## Lrrc57 – Leucine rich repeat containing 57 in Cricetulus griseus

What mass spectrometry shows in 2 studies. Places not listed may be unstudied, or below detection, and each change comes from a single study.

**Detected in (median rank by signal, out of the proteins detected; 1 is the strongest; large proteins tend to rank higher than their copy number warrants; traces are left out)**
* CHO-K1 cells	#2500 of 5000 (2 studies, 2400 to 2500)
* CHO-K1GS cells	#2800 of 4700 (1 study)

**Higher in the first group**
* stationary phase (168 h) vs exponential growth phase (96 h), in non-antibody-producing CHO-K1GS cells grown in shake-flask culture: 1.7× (n=4)